**Rumen wall papillae proteome of beef cattle (1 to 281 of 563)**

Papillae were dissected from the rumen wall of beef cattle of two breeds, finely chopped, lysed by bead beating and analysed by label-free mass spectrometry against cattle protein sequences. Rumen papillae are covered by a keratinized stratified squamous epithelium that absorbs short-chain fatty acids produced by microbial fermentation and metabolizes much of the butyrate to ketone bodies.

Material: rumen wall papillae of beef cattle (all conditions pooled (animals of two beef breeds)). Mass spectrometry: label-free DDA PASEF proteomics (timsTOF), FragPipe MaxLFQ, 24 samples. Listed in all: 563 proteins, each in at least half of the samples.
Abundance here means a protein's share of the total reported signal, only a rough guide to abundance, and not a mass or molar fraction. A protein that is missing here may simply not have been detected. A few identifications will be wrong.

| gene | accession | protein name | abundance (%) | found in |
| --- | --- | --- | --- | --- |
| SELENBP1 | Q2KJ32 | Methanethiol oxidase | 7.1 | 24/24 |
| ALB | P02769 | Albumin | 7 | 24/24 |
| S100A12 | P79105 | Protein S100-A12 | 4.5 | 24/24 |
| PRDX6 | O77834 | Peroxiredoxin-6 | 3.5 | 24/24 |
| TPI1 | Q5E956 | Triosephosphate isomerase | 3.5 | 24/24 |
| HBA | P01966 | Hemoglobin subunit alpha | 2.4 | 24/24 |
| UBC | P0CH28 | Polyubiquitin-C | 2.2 | 24/24 |
| GAPDH | P10096 | Glyceraldehyde-3-phosphate dehydrogenase | 2 | 24/24 |
| KRT17 | A1L595 | Keratin, type I cytoskeletal 17 | 1.8 | 24/24 |
| S100A2 | P10462 | Protein S100-A2 | 1.6 | 24/24 |
| H1-2 | P02253 | Histone H1.2 | 1.4 | 24/24 |
| TGM3 | A6QP57 | Protein-glutamine gamma-glutamyltransferase E | 1.3 | 24/24 |
| FABP5 | P55052 | Fatty acid-binding protein 5 | 1.3 | 24/24 |
| HBB | P02070 | Hemoglobin subunit beta | 1.2 | 24/24 |
| ALDH1A1 | P48644 | Aldehyde dehydrogenase 1A1 | 1.1 | 24/24 |
| GSTP1 | P28801 | Glutathione S-transferase P | 1.1 | 24/24 |
| CYCS | P62894 | Cytochrome c | 1.1 | 24/24 |
| HMGCS2 | Q2KIE6 | Hydroxymethylglutaryl-CoA synthase, mitochondrial | 0.98 | 24/24 |
| APOA1 | P15497 | Apolipoprotein A-I | 0.94 | 24/24 |
| HMGB1 | P10103 | High mobility group protein B1 | 0.93 | 24/24 |
| LUM | Q05443 | Lumican | 0.91 | 24/24 |
| DBI | P07107 | Acyl-CoA-binding protein | 0.9 | 24/24 |
| ANXA1 | P46193 | Annexin A1 | 0.88 | 24/24 |
| PEBP1 | P13696 | Phosphatidylethanolamine-binding protein 1 | 0.85 | 24/24 |
| DCN | P21793 | Decorin | 0.82 | 24/24 |
| ACTB | P60712 | Actin, cytoplasmic 1 | 0.82 | 24/24 |
| MDH2 | Q32LG3 | Malate dehydrogenase, mitochondrial | 0.8 | 24/24 |
| RIDA | Q3T114 | 2-iminobutanoate/2-iminopropanoate deaminase | 0.8 | 24/24 |
| MDH1 | Q3T145 | Malate dehydrogenase, cytoplasmic | 0.72 | 24/24 |
| SFN | Q0VC36 | 14-3-3 protein sigma | 0.7 | 24/24 |
| SOD2 | P41976 | Superoxide dismutase [Mn], mitochondrial | 0.69 | 24/24 |
| TXN | O97680 | Thioredoxin | 0.68 | 24/24 |
| CTSB | P07688 | Cathepsin B | 0.65 | 24/24 |
| ACADS | Q3ZBF6 | Short-chain specific acyl-CoA dehydrogenase, mitochondrial | 0.64 | 24/24 |
| TST | P00586 | Thiosulfate sulfurtransferase | 0.62 | 24/24 |
| ACAT1 | Q29RZ0 | Acetyl-CoA acetyltransferase, mitochondrial | 0.62 | 24/24 |
| TTR | O46375 | Transthyretin | 0.6 | 24/24 |
| SOD1 | P00442 | Superoxide dismutase [Cu-Zn] | 0.59 | 24/24 |
| GOT2 | P12344 | Aspartate aminotransferase, mitochondrial | 0.58 | 24/24 |
| DLD | F1N206 | Dihydrolipoyl dehydrogenase, mitochondrial | 0.58 | 24/24 |
| ANXA2 | P04272 | Annexin A2 | 0.53 | 24/24 |
| NAXE | Q6QRN6 | NAD(P)H-hydrate epimerase | 0.51 | 24/24 |
| TMSB4 | P62326 | Thymosin beta-4 | 0.46 | 21/24 |
| ACAA2 | Q3T0R7 | 3-ketoacyl-CoA thiolase, mitochondrial | 0.46 | 24/24 |
| AHCY | Q3MHL4 | Adenosylhomocysteinase | 0.46 | 24/24 |
| ORM1 | Q3SZR3 | Alpha-1-acid glycoprotein | 0.45 | 23/24 |
| TKT | Q6B855 | Transketolase | 0.44 | 24/24 |
| HSPA5 | Q0VCX2 | Endoplasmic reticulum chaperone BiP | 0.42 | 24/24 |
| FBP1 | Q3SZB7 | Fructose-1,6-bisphosphatase 1 | 0.41 | 24/24 |
| IDH1 | Q9XSG3 | Isocitrate dehydrogenase [NADP] cytoplasmic | 0.4 | 24/24 |
| P4HB | P05307 | Protein disulfide-isomerase | 0.39 | 24/24 |
| S100A4 | P35466 | Protein S100-A4 | 0.38 | 24/24 |
| HSPA8 | P19120 | Heat shock cognate 71 kDa protein | 0.37 | 24/24 |
| PPIA | P62935 | Peptidyl-prolyl cis-trans isomerase A | 0.36 | 24/24 |
| PGAM1 | Q3SZ62 | Phosphoglycerate mutase 1 | 0.36 | 24/24 |
| ECHS1 | Q58DM8 | Enoyl-CoA hydratase, mitochondrial | 0.35 | 24/24 |
| C1QBP | Q3T0B6 | Complement component 1 Q subcomponent-binding protein, mitochondrial | 0.35 | 24/24 |
| HSPE1 | P61603 | 10 kDa heat shock protein, mitochondrial | 0.34 | 24/24 |
| MYL6 | P60661 | Myosin light polypeptide 6 | 0.34 | 24/24 |
| CAT | P00432 | Catalase | 0.34 | 24/24 |
| ALDH9A1 | Q2KJH9 | 4-trimethylaminobutyraldehyde dehydrogenase | 0.34 | 24/24 |
| PCNA | Q3ZBW4 | Proliferating cell nuclear antigen | 0.33 | 23/24 |
| HSPA2 | P34933 | Heat shock-related 70 kDa protein 2 | 0.33 | 22/24 |
| S100A8 | P28782 | Protein S100-A8 | 0.32 | 23/24 |
| TPPP3 | Q3ZCC8 | Tubulin polymerization-promoting protein family member 3 | 0.31 | 22/24 |
| NPM1 | Q3T160 | Nucleophosmin | 0.31 | 24/24 |
| RGN | Q9TTJ5 | Regucalcin | 0.3 | 24/24 |
| SH3BGRL3 | Q3ZCL8 | SH3 domain-binding glutamic acid-rich-like protein 3 | 0.3 | 23/24 |
| PFN1 | P02584 | Profilin-1 | 0.29 | 23/24 |
| PTGR1 | Q3SZJ4 | Prostaglandin reductase 1 | 0.29 | 24/24 |
| VIM | P48616 | Vimentin | 0.28 | 24/24 |
| Q6B411 | Q6B411 | Lysozyme C, milk isozyme | 0.28 | 24/24 |
| GSTA1 | Q28035 | Glutathione S-transferase A1 | 0.27 | 24/24 |
| ACTG1 | P63258 | Actin, cytoplasmic 2 | 0.26 | 23/24 |
| ESD | Q08E20 | S-formylglutathione hydrolase | 0.26 | 24/24 |
| PGK1 | Q3T0P6 | Phosphoglycerate kinase 1 | 0.25 | 24/24 |
| GNS | Q1LZH9 | N-acetylglucosamine-6-sulfatase | 0.25 | 24/24 |
| ANP32A | P51122 | Acidic leucine-rich nuclear phosphoprotein 32 family member A | 0.24 | 24/24 |
| ARHGDIA | P19803 | Rho GDP-dissociation inhibitor 1 | 0.24 | 23/24 |
| GSTM1 | Q9N0V4 | Glutathione S-transferase Mu 1 | 0.24 | 24/24 |
| ETHE1 | Q3T094 | Persulfide dioxygenase ETHE1, mitochondrial | 0.24 | 24/24 |
| ACADM | Q3SZB4 | Medium-chain specific acyl-CoA dehydrogenase, mitochondrial | 0.23 | 24/24 |
| ACO1 | Q0VCU1 | Cytoplasmic aconitate hydratase | 0.23 | 24/24 |
| ALDH2 | P20000 | Aldehyde dehydrogenase, mitochondrial | 0.22 | 24/24 |
| H2AC20 | A1A4R1 | Histone H2A type 2-C | 0.22 | 23/24 |
| ENO1 | Q9XSJ4 | Alpha-enolase | 0.22 | 24/24 |
| CALR | P52193 | Calreticulin | 0.22 | 24/24 |
| CTSC | Q3ZCJ8 | Dipeptidyl peptidase 1 | 0.22 | 24/24 |
| Q27996 | Q27996 | Lysozyme C, tracheal isozyme | 0.22 | 23/24 |
| LDHA | P19858 | L-lactate dehydrogenase A chain | 0.21 | 24/24 |
| HSD17B10 | O02691 | 3-hydroxyacyl-CoA dehydrogenase type-2 | 0.21 | 24/24 |
| CKMT1 | Q9TTK8 | Creatine kinase U-type, mitochondrial | 0.2 | 22/24 |
| KRT5 | Q5XQN5 | Keratin, type II cytoskeletal 5 | 0.2 | 23/24 |
| TALDO1 | Q2TBL6 | Transaldolase | 0.2 | 24/24 |
| ARHGDIB | Q9TU03 | Rho GDP-dissociation inhibitor 2 | 0.19 | 23/24 |
| MIF | P80177 | Macrophage migration inhibitory factor | 0.19 | 24/24 |
| GPX1 | P00435 | Glutathione peroxidase 1 | 0.19 | 23/24 |
| FTL | O46415 | Ferritin light chain | 0.19 | 23/24 |
| SERPINB1 | Q1JPB0 | Leukocyte elastase inhibitor | 0.18 | 24/24 |
| S100A10 | P60902 | Protein S100-A10 | 0.17 | 20/24 |
| CSTB | P25417 | Cystatin-B | 0.17 | 23/24 |
| FTH1 | O46414 | Ferritin heavy chain | 0.17 | 21/24 |
| ACADSB | Q5EAD4 | Short/branched chain specific acyl-CoA dehydrogenase, mitochondrial | 0.17 | 24/24 |
| ATP5IF1 | P01096 | ATPase inhibitor, mitochondrial | 0.17 | 21/24 |
| FABP1 | P80425 | Fatty acid-binding protein, liver | 0.16 | 24/24 |
| RPL5 | Q58DW5 | Large ribosomal subunit protein uL18 | 0.16 | 24/24 |
| CTSH | Q3T0I2 | Pro-cathepsin H | 0.16 | 23/24 |
| dbA3 | dbA3 | BFGOENDO_02223 Glyceraldehyde-3-phosphate dehydrogenase | 0.16 | 23/24 |
| CFL1 | Q5E9F7 | Cofilin-1 | 0.16 | 24/24 |
| LAP3 | P00727 | Cytosol aminopeptidase | 0.15 | 24/24 |
| ALPL | P09487 | Alkaline phosphatase, tissue-nonspecific isozyme | 0.15 | 22/24 |
| HSPB1 | Q3T149 | Heat shock protein beta-1 | 0.15 | 23/24 |
| ANP32B | Q3SZC6 | Acidic leucine-rich nuclear phosphoprotein 32 family member B | 0.15 | 22/24 |
| SERPINA1 | P34955 | Alpha-1-antiproteinase | 0.15 | 24/24 |
| HMGB2 | P40673 | High mobility group protein B2 | 0.14 | 22/24 |
| SERPINC1 | P41361 | Antithrombin-III | 0.14 | 24/24 |
| UGDH | P12378 | UDP-glucose 6-dehydrogenase | 0.14 | 24/24 |
| IVD | Q3SZI8 | Isovaleryl-CoA dehydrogenase, mitochondrial | 0.14 | 24/24 |
| MANF | P80513 | Mesencephalic astrocyte-derived neurotrophic factor | 0.14 | 23/24 |
| YWHAE | P62261 | 14-3-3 protein epsilon | 0.14 | 24/24 |
| AK2 | P08166 | Adenylate kinase 2, mitochondrial | 0.14 | 24/24 |
| CTSL | P25975 | Procathepsin L | 0.14 | 22/24 |
| TPM3 | Q5KR47 | Tropomyosin alpha-3 chain | 0.14 | 23/24 |
| MYLK | Q28824 | Myosin light chain kinase, smooth muscle | 0.14 | 23/24 |
| H2BC15 | Q32L48 | Histone H2B type 1-N | 0.14 | 23/24 |
| ANXA8 | Q95L54 | Annexin A8 | 0.14 | 22/24 |
| GOT1 | P33097 | Aspartate aminotransferase, cytoplasmic | 0.13 | 24/24 |
| ACTC1 | Q3ZC07 | Actin, alpha cardiac muscle 1 | 0.13 | 24/24 |
| LETM1 | Q0VCA3 | Mitochondrial proton/calcium exchanger protein | 0.13 | 22/24 |
| TF | Q29443 | Serotransferrin | 0.13 | 24/24 |
| LGMN | Q95M12 | Legumain | 0.13 | 24/24 |
| FABP4 | P48035 | Fatty acid-binding protein, adipocyte | 0.13 | 23/24 |
| PAFAH1B2P68402 | P68401 | Platelet-activating factor acetylhydrolase IB subunit alpha2 | 0.12 | 22/24 |
| NPC2 | P79345 | NPC intracellular cholesterol transporter 2 | 0.12 | 21/24 |
| YWHAZ | P63103 | 14-3-3 protein zeta/delta | 0.12 | 24/24 |
| H1-3 | A7MAZ5 | Histone H1.3 | 0.12 | 22/24 |
| FAH | A5PKH3 | Fumarylacetoacetase | 0.12 | 24/24 |
| CTSS | P25326 | Cathepsin S | 0.12 | 22/24 |
| PARK7 | Q5E946 | Parkinson disease protein 7 homolog | 0.12 | 24/24 |
| ETFA | Q2KJE4 | Electron transfer flavoprotein subunit alpha, mitochondrial | 0.12 | 24/24 |
| EIF5A | Q6EWQ7 | Eukaryotic translation initiation factor 5A-1 | 0.12 | 23/24 |
| CDH1 | Q6R8F2 | Cadherin-1 | 0.12 | 21/24 |
| ALDH4A1 | A7YWE4 | Delta-1-pyrroline-5-carboxylate dehydrogenase, mitochondrial | 0.12 | 24/24 |
| TXNRD1 | O62768 | Thioredoxin reductase 1, cytoplasmic | 0.12 | 23/24 |
| PPIB | P80311 | Peptidyl-prolyl cis-trans isomerase B | 0.11 | 23/24 |
| ADA | P56658 | Adenosine deaminase | 0.11 | 23/24 |
| HSP90AA1 | Q76LV2 | Heat shock protein HSP 90-alpha | 0.11 | 22/24 |
| HIBADH | Q2HJD7 | 3-hydroxyisobutyrate dehydrogenase, mitochondrial | 0.11 | 24/24 |
| dbB2 | dbB2 | XP_024843434.1 neuroblast differentiation-associated protein AHNAK isoform X1 | 0.11 | 21/24 |
| PDHB | P11966 | Pyruvate dehydrogenase E1 component subunit beta, mitochondrial | 0.11 | 23/24 |
| OGN | P19879 | Mimecan | 0.11 | 21/24 |
| PRDX2 | Q9BGI3 | Peroxiredoxin-2 | 0.11 | 24/24 |
| NACA | Q5E9A1 | Nascent polypeptide-associated complex subunit alpha | 0.11 | 21/24 |
| GLUD1 | P00366 | Glutamate dehydrogenase 1, mitochondrial | 0.1 | 24/24 |
| RPS25 | Q56JX5 | Small ribosomal subunit protein eS25 | 0.1 | 21/24 |
| PRDX5 | Q9BGI1 | Peroxiredoxin-5, mitochondrial | 0.097 | 24/24 |
| PPA1 | P37980 | Inorganic pyrophosphatase | 0.095 | 23/24 |
| MTPN | Q3T0F7 | Myotrophin | 0.093 | 23/24 |
| TAGLN2 | Q5E9F5 | Transgelin-2 | 0.093 | 21/24 |
| NHERF1 | Q3SZK8 | Na(+)/H(+) exchange regulatory cofactor NHE-RF1 | 0.092 | 22/24 |
| HSP90B1 | Q95M18 | Endoplasmin | 0.092 | 24/24 |
| AOX1 | P48034 | Aldehyde oxidase 1 | 0.089 | 24/24 |
| AKR1A1 | Q3ZCJ2 | Aldo-keto reductase family 1 member A1 | 0.089 | 24/24 |
| ATP5PD | P13620 | ATP synthase peripheral stalk subunit d, mitochondrial | 0.088 | 20/24 |
| PREP | Q9XTA2 | Prolyl endopeptidase | 0.088 | 24/24 |
| SRP19 | Q3ZBG7 | Signal recognition particle 19 kDa protein | 0.087 | 23/24 |
| SERPINA3-1 | Q9TTE1 | Serpin A3-1 | 0.086 | 24/24 |
| FAHD2B | Q2KIB0 | Oxaloacetate tautomerase FAHD2B, mitochondrial | 0.086 | 24/24 |
| CRYZ | O97764 | Zeta-crystallin | 0.085 | 24/24 |
| HPX | Q3SZV7 | Hemopexin | 0.084 | 23/24 |
| EEF1A1 | P68103 | Elongation factor 1-alpha 1 | 0.084 | 23/24 |
| ETFB | Q2TBV3 | Electron transfer flavoprotein subunit beta | 0.084 | 23/24 |
| PTGR2 | Q32L99 | Prostaglandin reductase 2 | 0.083 | 23/24 |
| STIP1 | Q3ZBZ8 | Stress-induced-phosphoprotein 1 | 0.082 | 21/24 |
| DLST | P11179 | Dihydrolipoyllysine-residue succinyltransferase component of 2-oxoglutarate dehydrogenase complex, mitochondrial | 0.082 | 23/24 |
| ENSA | P68210 | Alpha-endosulfine | 0.081 | 19/24 |
| AOC3 | Q9TTK6 | Amine oxidase [copper-containing] 3 | 0.08 | 24/24 |
| GALM | Q5EA79 | Galactose mutarotase | 0.08 | 24/24 |
| ALDH7A1 | Q2KJC9 | Alpha-aminoadipic semialdehyde dehydrogenase | 0.08 | 24/24 |
| MYL9 | Q5E9E2 | Myosin regulatory light polypeptide 9 | 0.077 | 22/24 |
| ANXA4 | P13214 | Annexin A4 | 0.077 | 23/24 |
| CLIC1 | Q5E9B7 | Chloride intracellular channel protein 1 | 0.077 | 22/24 |
| SUCLG2 | Q3MHX5 | Succinate--CoA ligase [GDP-forming] subunit beta, mitochondrial | 0.076 | 24/24 |
| OTC | Q9N1U7 | Ornithine transcarbamylase, mitochondrial | 0.076 | 24/24 |
| S100A9 | P28783 | Protein S100-A9 | 0.075 | 22/24 |
| H1-0 | Q0IIJ2 | Histone H1.0 | 0.075 | 22/24 |
| FMOD | P13605 | Fibromodulin | 0.074 | 20/24 |
| ACTN4 | A5D7D1 | Alpha-actinin-4 | 0.074 | 23/24 |
| DDT | A5PK65 | D-dopachrome decarboxylase | 0.073 | 24/24 |
| HSPA9 | Q3ZCH0 | Stress-70 protein, mitochondrial | 0.072 | 23/24 |
| LY6G6C | A0JNL5 | Lymphocyte antigen 6 complex locus protein G6c | 0.072 | 20/24 |
| TARS1 | Q3ZBV8 | Threonine--tRNA ligase 1, cytoplasmic | 0.072 | 24/24 |
| GPI | Q3ZBD7 | Glucose-6-phosphate isomerase | 0.07 | 24/24 |
| PCYOX1 | F1N2K1 | Prenylcysteine oxidase 1 | 0.07 | 24/24 |
| GCSH | P20821 | Glycine cleavage system H protein, mitochondrial | 0.07 | 23/24 |
| ABHD14B | A7YY28 | Putative protein-lysine deacylase ABHD14B | 0.069 | 24/24 |
| GSS | Q5EAC2 | Glutathione synthetase | 0.069 | 24/24 |
| ADH5 | Q3ZC42 | Alcohol dehydrogenase class-3 | 0.068 | 24/24 |
| CTSZ | P05689 | Cathepsin Z | 0.068 | 23/24 |
| ASRGL1 | Q32LE5 | Isoaspartyl peptidase/L-asparaginase | 0.067 | 22/24 |
| SUMO2 | P61955 | Small ubiquitin-related modifier 2 | 0.066 | 16/24 |
| TUBB5 | Q2KJD0 | Tubulin beta-5 chain | 0.066 | 22/24 |
| ACO2 | P20004 | Aconitate hydratase, mitochondrial | 0.065 | 23/24 |
| Q2KIT0 | Q2KIT0 | Protein HP-20 homolog | 0.065 | 22/24 |
| KRT19 | P08728 | Keratin, type I cytoskeletal 19 | 0.064 | 21/24 |
| PDIA4 | Q29RV1 | Protein disulfide-isomerase A4 | 0.064 | 24/24 |
| GAA | Q9MYM4 | Lysosomal alpha-glucosidase | 0.064 | 22/24 |
| APCS | Q3T004 | Serum amyloid P-component | 0.064 | 20/24 |
| EFHD2 | A5D7A0 | EF-hand domain-containing protein D2 | 0.064 | 20/24 |
| EIF6 | Q9TU47 | Eukaryotic translation initiation factor 6 | 0.063 | 23/24 |
| PSMA7 | Q3ZBG0 | Proteasome subunit alpha type-7 | 0.063 | 23/24 |
| ATOX1 | Q3T0E0 | Copper transport protein ATOX1 | 0.062 | 21/24 |
| ATIC | Q0VCK0 | Bifunctional purine biosynthesis protein ATIC | 0.062 | 24/24 |
| LSM4 | Q3ZBK6 | U6 snRNA-associated Sm-like protein LSm4 | 0.062 | 22/24 |
| SERPINB10 | A5PJK0 | Serpin B10 | 0.061 | 21/24 |
| TBCA | P48427 | Tubulin-specific chaperone A | 0.061 | 18/24 |
| EZR | P31976 | Ezrin | 0.061 | 22/24 |
| Q2HJH3 | Q2HJH3 | Ester hydrolase C11orf54 homolog | 0.061 | 23/24 |
| A1BG | Q2KJF1 | Alpha-1B-glycoprotein | 0.06 | 21/24 |
| PSMB3 | P33672 | Proteasome subunit beta type-3 | 0.06 | 24/24 |
| YWHAH | P68509 | 14-3-3 protein eta | 0.059 | 21/24 |
| TAGLN | Q9TS87 | Transgelin | 0.058 | 21/24 |
| ATP5F1B | P00829 | ATP synthase F(1) complex catalytic subunit beta, mitochondrial | 0.057 | 24/24 |
| CKB | Q5EA61 | Creatine kinase B-type | 0.057 | 24/24 |
| FUCA1 | Q2KIM0 | Tissue alpha-L-fucosidase | 0.056 | 21/24 |
| CROT | O19094 | Peroxisomal carnitine O-octanoyltransferase | 0.056 | 24/24 |
| DPYSL2 | O02675 | Dihydropyrimidinase-related protein 2 | 0.056 | 22/24 |
| PSME2 | Q5E9G3 | Proteasome activator complex subunit 2 | 0.056 | 22/24 |
| TPT1 | Q5E984 | Translationally-controlled tumor protein | 0.054 | 20/24 |
| BGN | P21809 | Biglycan | 0.054 | 21/24 |
| HMGCL | Q29448 | Hydroxymethylglutaryl-CoA lyase, mitochondrial | 0.054 | 23/24 |
| RPIA | Q3T186 | Ribose-5-phosphate isomerase | 0.054 | 21/24 |
| HDGF | Q9XSK7 | Hepatoma-derived growth factor | 0.054 | 22/24 |
| NASP | Q2T9P4 | Nuclear autoantigenic sperm protein | 0.053 | 21/24 |
| NME2 | Q3T0Q4 | Nucleoside diphosphate kinase B | 0.053 | 23/24 |
| LDHB | Q5E9B1 | L-lactate dehydrogenase B chain | 0.052 | 24/24 |
| ACSF2 | Q17QJ1 | Medium-chain acyl-CoA ligase ACSF2, mitochondrial | 0.052 | 22/24 |
| YWHAQ | Q3SZI4 | 14-3-3 protein theta | 0.051 | 22/24 |
| UQCRH | P00126 | Cytochrome b-c1 complex subunit 6, mitochondrial | 0.051 | 22/24 |
| ACADVL | P48818 | Very long-chain specific acyl-CoA dehydrogenase, mitochondrial | 0.051 | 24/24 |
| PSAP | P26779 | Prosaposin | 0.051 | 23/24 |
| ASS1 | P14568 | Argininosuccinate synthase | 0.05 | 20/24 |
| GCAT | Q0P5L8 | 2-amino-3-ketobutyrate coenzyme A ligase, mitochondrial | 0.05 | 24/24 |
| Q29437 | Q29437 | Primary amine oxidase, liver isozyme | 0.049 | 24/24 |
| DHRS11 | Q3ZBV9 | Dehydrogenase/reductase SDR family member 11 | 0.049 | 22/24 |
| HMGB3 | Q32L31 | High mobility group protein B3 | 0.049 | 22/24 |
| GATM | Q2HJ74 | Glycine amidinotransferase, mitochondrial | 0.048 | 23/24 |
| TPP1 | Q0V8B6 | Tripeptidyl-peptidase 1 | 0.048 | 23/24 |
| PPID | P26882 | Peptidyl-prolyl cis-trans isomerase D | 0.047 | 21/24 |
| YWHAB | P68250 | 14-3-3 protein beta/alpha | 0.047 | 24/24 |
| NDUFAB1 | P52505 | Acyl carrier protein, mitochondrial | 0.046 | 20/24 |
| CDC37 | Q5EAC6 | Hsp90 co-chaperone Cdc37 | 0.046 | 20/24 |
| LAMP1 | Q05204 | Lysosome-associated membrane glycoprotein 1 | 0.046 | 20/24 |
| NT5E | Q05927 | 5'-nucleotidase | 0.046 | 21/24 |
| SUCLG1 | Q58DR8 | Succinate--CoA ligase [ADP/GDP-forming] subunit alpha, mitochondrial | 0.046 | 21/24 |
| CZIB | Q32P66 | CXXC motif containing zinc binding protein | 0.046 | 21/24 |
| BHMT | Q5I597 | Betaine--homocysteine S-methyltransferase 1 | 0.046 | 24/24 |
| GAPDHS | Q2KJE5 | Glyceraldehyde-3-phosphate dehydrogenase, testis-specific | 0.046 | 14/24 |
| PSMA5 | Q5E987 | Proteasome subunit alpha type-5 | 0.045 | 23/24 |
| BPNT1 | Q3ZCK3 | 3'(2'),5'-bisphosphate nucleotidase 1 | 0.045 | 22/24 |
| PSMA4 | Q3ZCK9 | Proteasome subunit alpha type-4 | 0.045 | 24/24 |
| FKBP3 | P26884 | Peptidyl-prolyl cis-trans isomerase FKBP3 | 0.044 | 22/24 |
| F11R | Q9XT56 | Junctional adhesion molecule A | 0.044 | 17/24 |
| MAN2B1 | Q29451 | Lysosomal alpha-mannosidase | 0.044 | 24/24 |
| DES | O62654 | Desmin | 0.043 | 21/24 |
| HPRT1 | Q3SZ18 | Hypoxanthine-guanine phosphoribosyltransferase | 0.043 | 23/24 |
| PSMA3 | Q58DU5 | Proteasome subunit alpha type-3 | 0.043 | 22/24 |
| PSMA2 | Q3T0Y5 | Proteasome subunit alpha type-2 | 0.043 | 24/24 |
| ZBTB8OS | Q2YDE7 | Protein archease | 0.043 | 20/24 |
| PLBD2 | Q2KIY5 | Putative phospholipase B-like 2 | 0.042 | 22/24 |
| LZTFL1 | Q3ZBL4 | Leucine zipper transcription factor-like protein 1 | 0.041 | 22/24 |
| AHCYL2 | A6QLP2 | Adenosylhomocysteinase 3 | 0.041 | 20/24 |
| PLD3 | Q2KJJ8 | 5'-3' exonuclease PLD3 | 0.041 | 22/24 |
| COX5A | P00426 | Cytochrome c oxidase subunit 5A, mitochondrial | 0.041 | 14/24 |
| MTAP | Q3MHF7 | S-methyl-5'-thioadenosine phosphorylase | 0.041 | 23/24 |
| PEX19 | Q3SZD1 | Peroxisomal biogenesis factor 19 | 0.04 | 19/24 |
| Q2KIU3 | Q2KIU3 | Protein HP-25 homolog 2 | 0.04 | 19/24 |
| H1-1 | G3N131 | Histone H1.1 | 0.04 | 17/24 |
| AKR1B1 | P16116 | Aldo-keto reductase family 1 member B1 | 0.04 | 21/24 |
| PLBD1 | Q9GL30 | Phospholipase B-like 1 | 0.04 | 22/24 |
| CA3 | Q3SZX4 | Carbonic anhydrase 3 | 0.039 | 24/24 |

Markers of a cornifying squamous epithelium are prominent, including keratin 17, transglutaminase 3, 14-3-3 sigma and S100 proteins, and the ketogenic enzyme HMG-CoA synthase 2 ranks high, consistent with butyrate metabolism in the rumen epithelium. Lumican and decorin come from the underlying connective tissue, and hemoglobin and albumin from blood in the sample.